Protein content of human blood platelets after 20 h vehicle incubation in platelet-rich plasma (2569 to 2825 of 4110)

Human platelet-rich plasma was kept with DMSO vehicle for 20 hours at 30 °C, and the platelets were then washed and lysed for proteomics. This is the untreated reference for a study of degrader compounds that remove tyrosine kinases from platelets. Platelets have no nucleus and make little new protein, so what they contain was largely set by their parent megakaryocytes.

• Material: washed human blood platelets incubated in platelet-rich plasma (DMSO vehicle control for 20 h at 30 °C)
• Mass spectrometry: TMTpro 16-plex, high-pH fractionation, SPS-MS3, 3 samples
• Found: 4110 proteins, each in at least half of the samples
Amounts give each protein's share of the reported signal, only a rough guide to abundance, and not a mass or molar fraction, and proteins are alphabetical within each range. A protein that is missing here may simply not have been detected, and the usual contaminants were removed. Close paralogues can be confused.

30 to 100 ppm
• A0A0A1HAV9 – Ras-related protein Rab-4
• A0A140VJK7 – 5'-deoxynucleotidase HDDC2
• A0A2R8Y620 – COMM domain-containing protein
• A0A384MDT9 – Epididymis secretory sperm binding protein
• A0A384MR25 – Epididymis secretory sperm binding protein
• A0A5C2H000 – IG c1380_light_IGKV4-1_IGKJ2
• A0A7S5C336 – IGH c2465_heavy_IGHV3-7_IGHD1-26_IGHJ6
• A8K099 – cDNA FLJ77959, highly similar to Homo sapiens protein kinase, cAMP-dependent, regulatory, type I, beta (PRKAR1B), mRNA
• A8K0D2 – cDNA FLJ77740, highly similar to Homo sapiens 7-dehydrocholesterol reductase, mRNA
• A8K4V6 – cDNA FLJ76394, highly similar to Homo sapiens CGI-121 protein (CGI-121), mRNA
• A8K6A5 – cDNA FLJ77742, highly similar to Homo sapiens integrin, alpha 5 (fibronectin receptor, alpha polypeptide), mRNA
• A8K6C9 – Insulin-like growth factor II
• AARS2 – Alanine--tRNA ligase, mitochondrial [Q5JTZ9]
• ACACA – Acetyl-CoA carboxylase 1 [Q13085]
• ACAD8 – Isobutyryl-CoA dehydrogenase, mitochondrial [Q9UKU7]
• ACBD6 – Acyl-CoA-binding domain-containing protein 6 [A0A024R949]
• AIDA – AIDA protein [B7ZW30]
• ANAPC4 – Anaphase-promoting complex subunit 4 [Q9UJX5]
• AP1S2 – Adaptor-related protein complex 1, sigma 2 subunit, isoform CRA_d [A0A024RBX8]
• AP4S1 – AP-4 complex subunit sigma-1 [Q9Y587]
• APOA2 – Apolipoprotein A-II [V9GYS1]
• APOBR – Apolipoprotein B receptor [A0A4V7I447]
• ARFGAP1 – ADP-ribosylation factor GTPase-activating protein 1 [Q8N6T3]
• ARFGAP2 – ADP-ribosylation factor GTPase-activating protein 2 [G5E9L0]
• ARG1 – Arginase-1 [P05089]
• ARL15 – ADP-ribosylation factor-like protein 15 [Q9NXU5]
• ARPP19 – cAMP-regulated phosphoprotein 19 [H3BQ52]
• ASPSCR1 – Tether containing UBX domain for GLUT4 [Q9BZE9]
• ATG12 – Ubiquitin-like protein ATG12 [C1IDX9]
• ATP5F1D – ATP synthase F(1) complex subunit delta, mitochondrial [P30049]
• ATP5MF – ATP synthase membrane subunit f [C9JU26]
• ATP6V0A2 – V-type proton ATPase 116 kDa subunit a 2 [Q9Y487]
• ATP9B – Probable phospholipid-transporting ATPase IIB [O43861]
• AVL9 – Late secretory pathway protein AVL9 homolog [B8ZZW5]
• B2R6Z9 – GlcNAc-1-P transferase
• B2R921 – cDNA, FLJ94171, highly similar to Homo sapiens solute carrier family 25 (mitochondrial carrier
• B2RD00 – cDNA, FLJ96396, highly similar to Homo sapiens ERO1-like beta (S. cerevisiae) (ERO1LB), mRNA
• B3KPX1 – cDNA FLJ32394 fis, clone SKMUS2000078, highly similar to Very-long-chain specific acyl-CoA dehydrogenase, mitochondrial
• B3KPZ7 – cDNA FLJ32517 fis, clone SMINT1000117, highly similar to Pyruvate dehydrogenase (lipoamide)-phosphatase 1
• B3KST6 – cDNA FLJ36923 fis, clone BRACE2005090, highly similar to Tetratricopeptide repeat protein 15
• B3KU09 – cDNA FLJ39034 fis, clone NT2RP7008085, highly similar to Homo sapiens ring finger protein 123 (RNF123), mRNA
• B4DI08 – cDNA FLJ60091, highly similar to Hypoxia-inducible factor 1 alpha inhibitor
• B4DLT1 – cDNA FLJ59716, highly similar to Vacuolar protein sorting 26A
• B4DNR3 – cDNA FLJ52710, highly similar to Abhydrolase domain-containing protein 14B
• B4DNR7 – cDNA FLJ51010, highly similar to Latent-transforming growth factor beta-binding protein, isoform 1S
• B4DP44 – cDNA FLJ60751, highly similar to Protein arginine N-methyltransferase 3
• B4DRW1 – cDNA FLJ55805, highly similar to Keratin, type II cytoskeletal 4
• B4DSX2 – cDNA FLJ60144, highly similar to Complement component C1q receptor
• B4DW58 – Ena/VASP-like protein
• B4DY51 – cDNA FLJ55546, highly similar to Protein GPR89A
• B4DYD9 – cDNA FLJ61465, highly similar to Homo sapiens vacuolar protein sorting 37C (VPS37C), mRNA
• B4E1J8 – cDNA FLJ56285, highly similar to ADP-ribosylation factor-like protein 8B
• B4E1R7 – Calcium-activated neutral proteinase 2
• B4E312 – cDNA FLJ53422, highly similar to TATA-binding protein-associated factor 2N
• B4E368 – cDNA FLJ60058, highly similar to Myosin light chain 1, slow-twitch muscle A isoform
• B7Z2Y6 – cDNA FLJ59520, highly similar to Homo sapiens acyl-CoA synthetase bubblegum family member 1 (ACSBG1), mRNA
• B7Z4J0 – cDNA FLJ55790, highly similar to CLIP-associating protein 1
• B7Z9F3 – cDNA, FLJ78817, highly similar to Metaxin-2
• BORCS6 – BLOC-1-related complex subunit 6 [Q96GS4]
• C13orf1 – SPRY domain-containing protein 7 [A0A024RDT6]
• C4BPA – C4b-binding protein alpha chain [P04003]
• CAMK2D – Calcium/calmodulin-dependent protein kinase [E9PBG7]
• CARD9 – Caspase recruitment domain family, member 9, isoform CRA_b [A0A024R8F1]
• CC2D1A – Coiled-coil and C2 domain-containing protein 1A [Q6P1N0]
• CD63 – Tetraspanin [W6A4U0]
• CDC16 – Cell division cycle protein 16 homolog [Q13042]
• CDC23 – Cell division cycle protein 23 homolog [Q9UJX2]
• CDK5RAP3 – CDK5 regulatory subunit-associated protein 3 [Q96JB5]
• CDKN2D – Cyclin-dependent kinase inhibitor 2D (P19, inhibits CDK4), isoform CRA_a [A0A024R796]
• CERS2 – Ceramide synthase 2 [Q5SZE1]
• CHCHD2 – Coiled-coil-helix-coiled-coil-helix domain-containing protein 2 [Q9Y6H1]
• CHCHD4 – Coiled-coil-helix-coiled-coil-helix domain containing 4, isoform CRA_a [A0A024R2I5]
• CHMP3 – Charged multivesicular body protein 3 [Q9Y3E7]
• CIRBP – Cold-inducible RNA-binding protein [K7EQR7]
• CLEC16A – Protein CLEC16A [Q2KHT3]
• COG5 – Conserved oligomeric Golgi complex subunit 5 [Q9UP83]
• COL4A3BP – Ceramide transfer protein [A0A024RAJ5]
• COMMD1 – COMM domain-containing protein 1 [Q8N668]
• COQ5 – 2-methoxy-6-polyprenyl-1,4-benzoquinol methylase, mitochondrial [Q5HYK3]
• COX6C – Cytochrome c oxidase polypeptide VIc [A0A024R9B7]
• CPEB4 – Cytoplasmic polyadenylation element-binding protein 4 [Q17RY0]
• CSNK2B – Casein kinase II subunit beta [N0E4C7]
• CUX1 – Protein CASP [Q13948]
• DCTN3 – Dynactin subunit 3 [O75935]
• DDX3Y – ATP-dependent RNA helicase DDX3Y [O15523]
• DGKE – Diacylglycerol kinase epsilon [P52429]
• DGKI – Diacylglycerol kinase [E7EWQ4]
• DHRS4 – Dehydrogenase/reductase SDR family member 4 [Q9BTZ2]
• DIPK2A – Divergent protein kinase domain 2A [Q8NDZ4]
• DKFZp686G04235 – NADPH--cytochrome P450 reductase [Q63HL4]
• DKFZp686I04196 – Uncharacterized protein DKFZp686I04196 [Q6N093]
• DKK1 – Dickkopf-like protein 1 [I1W660]
• DMAC2L – ATP synthase subunit s, mitochondrial [Q99766]
• DNAJC16 – DnaJ homolog subfamily C member 16 [Q5TDG9]
• DNAJC5 – DnaJ homolog subfamily C member 5 [Q9H3Z4]
• DUSP19 – Dual specificity protein phosphatase 19 [Q8WTR2]
• EIF6 – Eukaryotic translation initiation factor 6 [P56537]
• EPHX1 – Epoxide hydrolase [R4SBI6]
• EXOC3L2 – Exocyst complex component 3-like protein 2 [Q2M3D2]
• EXOC3L4 – Exocyst complex component 3-like protein 4 [Q17RC7]
• F8A1 – 40-kDa huntingtin-associated protein [P23610]
• FAM136A – Protein FAM136A [Q96C01]
• FARSA – Phenylalanine--tRNA ligase [K7ER00]
• FHL3 – Four and a half LIM domains protein 3 [Q13643]
• FIBP – Acidic fibroblast growth factor intracellular-binding protein [O43427]
• FLAD1 – FAD synthase [Q8NFF5]
• FLJ00293 – FLJ00293 protein [Q6ZNK5]
• GALM – Galactose mutarotase [Q96C23]
• GALNT7 – N-acetylgalactosaminyltransferase 7 [Q86SF2]
• GFM2 – Ribosome-releasing factor 2, mitochondrial [A0A024RAJ7]
• GIPC1 – PDZ domain-containing protein GIPC1 [O14908]
• GMFB – Glia maturation factor beta [P60983]
• GNG11 – Guanine nucleotide-binding protein G(I)/G(S)/G(O) subunit gamma-11 [P61952]
• GPR56 – ADGRG1 C-terminal fragment [A0A0S2Z517]
• GRK5 – G protein-coupled receptor kinase 5 [P34947]
• HEBP2 – HEBP2 protein [Q05DB4]
• HEL-S-2 – Epididymis secretory protein Li 2 [A0A0K0K1J1]
• HIKESHI – Protein Hikeshi [Q53FT3]
• HNRNPR – Heterogeneous nuclear ribonucleoprotein R [O43390]
• HYI – Putative hydroxypyruvate isomerase [Q5T013]
• IDE – Insulin-degrading enzyme [P14735]
• IFT27 – Intraflagellar transport protein 27 homolog [Q9BW83]
• IGHD – Immunoglobulin heavy constant delta [P01880]
• JMJD6 – Bifunctional arginine demethylase and lysyl-hydroxylase JMJD6 [A0A0S2PZM4]
• KARS1 – Lysine--tRNA ligase [Q15046]
• KCNA3 – Potassium voltage-gated channel subfamily A member 3 [P22001]
• KIAA1609 – KIAA1609 protein, isoform CRA_a [D3DUL8]
• LGALS12 – Galectin [A0A6Q8JG94]
• LPIN2 – Phosphatidate phosphatase LPIN2 [Q92539]
• LSM14A – Protein LSM14 homolog A [A0A140TA76]
• LYSMD3 – LysM and putative peptidoglycan-binding domain-containing protein 3 [Q7Z3D4]
• LZTFL1 – Leucine zipper transcription factor-like protein 1 [Q9NQ48]
• MAN1A1 – Mannosyl-oligosaccharide 1,2-alpha-mannosidase IA [P33908]
• MAP2 – Microtubule-associated protein [A0A024R3Z1]
• MAP4K4 – Mitogen-activated protein kinase kinase kinase kinase 4 [E7ENQ1]
• MCEE – Methylmalonyl-CoA epimerase, mitochondrial [Q96PE7]
• MECR – Enoyl-[acyl-carrier-protein] reductase, mitochondrial [Q9BV79]
• MESD – LRP chaperone MESD [Q14696]
• METAP1 – Methionine aminopeptidase 1 [P53582]
• MICALL1 – MICAL-like protein 1 [B0QY91]
• MON1B – Vacuolar fusion protein MON1 homolog [E7EW32]
• MPL – Thrombopoietin receptor [Q5JUY5]
• MRI1 – Methylthioribose-1-phosphate isomerase [Q9BV20]
• MRPL1 – Large ribosomal subunit protein uL1m [Q9BYD6]
• MRPL38 – Large ribosomal subunit protein mL38 [Q96DV4]
• MRPL47 – Large ribosomal subunit protein uL29m [Q9HD33]
• MVK – Mevalonate kinase [F5H092]
• MYDGF – Myeloid-derived growth factor [Q969H8]
• NACA – Nascent polypeptide-associated complex subunit alpha [H0YHX9]
• NAXD – ATP-dependent (S)-NAD(P)H-hydrate dehydratase [A0A7P0T9D8]
• ND1 – NADH-ubiquinone oxidoreductase chain 1 [Q7YEF7]
• NDUFB10 – Complex I-PDSW [H3BPJ9]
• NDUFB7 – NADH dehydrogenase [ubiquinone] 1 beta subcomplex subunit 7 [P17568]
• NDUFB9 – NADH dehydrogenase [ubiquinone] 1 beta subcomplex subunit 9 [Q9Y6M9]
• NDUFC2 – NADH dehydrogenase [ubiquinone] 1 subunit C2 [O95298]
• NEMF – Nuclear export mediator factor NEMF [G3V5V3]
• NFE2 – Nuclear factor (Erythroid-derived 2), 45kDa, isoform CRA_a [A8K3E0]
• NFX1 – Transcriptional repressor NF-X1 [Q12986]
• NME7 – Nucleoside diphosphate kinase homolog 7 [Q9Y5B8]
• NT5DC1 – 5'-nucleotidase domain-containing protein 1 [Q5TFE4]
• NUBP2 – Cytosolic Fe-S cluster assembly factor NUBP2 [Q9Y5Y2]
• ODR4 – Protein odr-4 homolog [Q5SWX8]
• ORMDL3 – ORM1-like protein 3 [Q8N138]
• OVCA2 – Esterase OVCA2 [Q8WZ82]
• OXCT2 – Succinyl-CoA:3-ketoacid coenzyme A transferase 2, mitochondrial [Q9BYC2]
• PAG1 – Phosphoprotein associated with glycosphingolipid-enriched microdomains 1 [Q9NWQ8]
• PBDC1 – Protein PBDC1 [Q9BVG4]
• PCYT1B – Choline-phosphate cytidylyltransferase B [Q9Y5K3]
• PIG60 – Cell proliferation-inducing protein 60 [A8YXX5]
• PIP4K2C – Phosphatidylinositol 5-phosphate 4-kinase type-2 gamma [Q8TBX8]
• PIP4P2 – Type 2 phosphatidylinositol 4,5-bisphosphate 4-phosphatase [Q8N4L2]
• PKP2 – Plakophilin-2 [Q99959]
• PLS1 – Plastin-1 [Q14651]
• POGLUT3 – Protein O-glucosyltransferase 3 [Q7Z4H8]
• PPCDC – Phosphopantothenoylcysteine decarboxylase [H3BRQ0]
• PRNP – Major prion protein [Q6SES1]
• PRPSAP1 – Phosphoribosyl pyrophosphate synthetase-associated protein 1, isoform CRA_a [A0A024R8M4]
• PSMB6 – Proteasome subunit beta [Q6IAT9]
• PSMF1 – Proteasome inhibitor PI31 subunit [Q5QPM7]
• PTRH2 – Aminoacyl-tRNA hydrolase [J3KQ48]
• PTTG1IP – Pituitary tumor-transforming gene 1 protein-interacting protein [P53801]
• Q06AK0 – Glycoprotein Ib alpha polypeptide
• Q0ZCG4 – Immunglobulin heavy chain variable region
• Q53H22 – Amidophosphoribosyltransferase
• Q5U0B3 – 26S proteasome non-ATPase regulatory subunit 8
• Q8WZ56 – Serine/threonine-protein phosphatase
• Q96KB3 – cDNA FLJ14389 fis, clone HEMBA1002876
• RAB12 – Ras-related protein Rab-12 [A0A3B3ITT1]
• RAB2 – RAB2, member RAS oncogene family, isoform CRA_a [A0A024R7V6]
• RAB34 – Ras-related protein Rab-34 [Q9BZG1]
• RDH13 – Retinol dehydrogenase 13 [Q8NBN7]
• RECK – Reversion-inducing cysteine-rich protein with Kazal motifs [O95980]
• RELA – Transcription factor p65 [A0A087X0W8]
• RHOT1 – Mitochondrial Rho GTPase 1 [Q8IXI2]
• RMDN1 – Regulator of microtubule dynamics protein 1 [Q96DB5]
• RNF31 – E3 ubiquitin-protein ligase RNF31 [Q96EP0]
• RPLP0 – Large ribosomal subunit protein uL10 [P05388]
• RPS3 – 40S ribosomal protein S3 [E9PQ96]
• RPS9 – 40S ribosomal protein S9 [A0A024R4M0]
• RRM2B – Ribonucleoside-diphosphate reductase subunit M2 B [Q7LG56]
• SCRIB – Protein scribble homolog [A0A669KB89]
• SDR39U1 – Epimerase family protein SDR39U1 [Q9NRG7]
• SEC24B – Protein transport protein Sec24B [O95487]
• SEMA7A – Semaphorin 7A [A0A7S9FTL9]
• SGTB – Small glutamine-rich tetratricopeptide repeat-containing protein beta [Q96EQ0]
• SIDT1 – SID1 transmembrane family member 1 [Q9NXL6]
• SIKE1 – Suppressor of IKBKE 1 [Q9BRV8]
• SLC30A1 – Proton-coupled zinc antiporter SLC30A1 [Q9Y6M5]
• SLC30A5 – Proton-coupled zinc antiporter SLC30A5 [Q8TAD4]
• SLC30A7 – Zinc transporter 7 [Q8NEW0]
• SLC35B2 – Adenosine 3'-phospho 5'-phosphosulfate transporter 1 [Q8TB61]
• SNF8 – Vacuolar-sorting protein SNF8 [Q96H20]
• SPCS3 – Signal peptidase complex subunit 3 [D3DP46]
• SPTLC2 – Serine palmitoyltransferase, long chain base subunit 2, isoform CRA_a [A0A024R6H1]
• ST6GAL1 – Beta-galactoside alpha-2,6-sialyltransferase 1 [P15907]
• SYPL1 – Synaptophysin-like protein 1 [C9JYN0]
• SZRD1 – SUZ RNA-binding domain-containing [Q7Z422]
• TAPBP – Tapasin [A0A0G2JH37]
• TAX1BP3 – Tax1-binding protein 3 [O14907]
• TBC1D24 – TBC1 domain family member 24 [Q9ULP9]
• TBCC – Tubulin-specific chaperone C [Q15814]
• TDRD7 – Tudor domain-containing protein 7 [Q8NHU6]
• TESC – Calcineurin B homologous protein 3 [Q96BS2]
• THEM4 – Acyl-coenzyme A thioesterase THEM4 [Q5T1C6]
• TIMM50 – Mitochondrial import inner membrane translocase subunit TIM50 [Q3ZCQ8]
• TIMM8A – Mitochondrial import inner membrane translocase subunit Tim8 A [O60220]
• TIMP2 – Metalloproteinase inhibitor 2 [A0A024R8V7]
• TM9SF2 – Transmembrane 9 superfamily member [A0A024QYR8]
• TMED1 – Transmembrane emp24 domain-containing protein 1 [Q13445]
• TMEM263 – Transmembrane protein 263 [Q8WUH6]
• TMEM65 – Transmembrane protein 65 [Q6PI78]
• TMX4 – Thioredoxin-related transmembrane protein 4 [Q9H1E5]
• TNFAIP8L2 – Tumor necrosis factor alpha-induced protein 8-like protein 2 [Q6P589]
• TOM1 – Target of Myb1 membrane trafficking protein [O60784]
• TOMM22 – Mitochondrial import receptor subunit TOM22 homolog [Q9NS69]
• TPST2 – Protein-tyrosine sulfotransferase 2 [O60704]
• TRAF6 – TNF receptor-associated factor 6 [Q9Y4K3]
• TRAPPC2L – Trafficking protein particle complex subunit 2-like protein [H3BP13]
• TRIM13 – E3 ubiquitin-protein ligase TRIM13 [X6R9U5]
• TRNT1 – CCA tRNA nucleotidyltransferase 1, mitochondrial [Q96Q11]
• TUBAL3 – Tubulin alpha chain-like 3 [A6NHL2]
• UAP1L1 – UDP-N-acetylhexosamine pyrophosphorylase-like protein 1 [Q3KQV9]
• UBE2D3 – Ubiquitin-conjugating enzyme E2D 3 (UBC4/5 homolog, yeast), isoform CRA_a [A0A024RDH2]
• UBE2I – SUMO-conjugating enzyme UBC9 [H3BPC4]
• UBE2M – NEDD8-conjugating enzyme Ubc12 [P61081]
• UFM1 – Ubiquitin-fold modifier 1 [P61960]
• ULK3 – Serine/threonine-protein kinase ULK3 [Q6PHR2]
• USP19 – USP19 protein [A5PL36]
• VEGFC – Vascular endothelial growth factor C [P49767]
• VPS13D – Intermembrane lipid transfer protein VPS13D [Q5THJ4]
• VPS25 – ESCRT-II complex subunit VPS25 [A0A024R1X3]
• VPS35L – VPS35 endosomal protein-sorting factor-like [E7EWW0]
• WDFY3 – WD repeat and FYVE domain containing 3, isoform CRA_a [A0A024RDC2]
• WDR81 – WD repeat-containing protein 81 [Q562E7]
• XPO4 – Exportin-4 [Q9C0E2]
• YARS2 – Tyrosine--tRNA ligase, mitochondrial [Q9Y2Z4]
• ZFAND2B – AN1-type zinc finger protein 2B [E7EV05]